Title: LPE O-20:1

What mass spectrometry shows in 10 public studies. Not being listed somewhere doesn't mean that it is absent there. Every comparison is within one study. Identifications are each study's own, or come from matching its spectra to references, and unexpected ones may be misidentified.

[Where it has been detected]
  liver (Mus musculus)  2 studies
  whole body (Haemonchus contortus)  1 study
  HEK293 cells (Homo sapiens)  1 study
  BE(1)N cells (Homo sapiens)  1 study
  BE(2) cells (Homo sapiens)  1 study
  CHLA-122 cells (Homo sapiens)  1 study
  CHLA-136 cells (Homo sapiens)  1 study
  CHLA-15 cells (Homo sapiens)  1 study
  CHLA-20 cells (Homo sapiens)  1 study
  COG-N-144 cells (Homo sapiens)  1 study
  COG-N-145 cells (Homo sapiens)  1 study
  stool (Homo sapiens)  1 study
  A549 cells (Homo sapiens)  1 study
  A549 cells (Homo sapiens with Rickettsia parkeri)  1 study
  MIA PaCa-2 cells (Homo sapiens)  1 study
  C2C12 cells (Mus musculus)  1 study
  adrenal gland (Mus musculus)  1 study
  brain (Mus musculus)  1 study
  brown adipose tissue (Mus musculus)  1 study
  feces (Mus musculus)  1 study
  small intestine (Mus musculus)  1 study
  epididymal adipose tissue (Mus musculus)  1 study
  cerebral cortex (Mus musculus)  1 study
  skeletal muscle (Mus musculus)  1 study
  blood plasma (Mus musculus)  1 study
  lung (Mus musculus)  1 study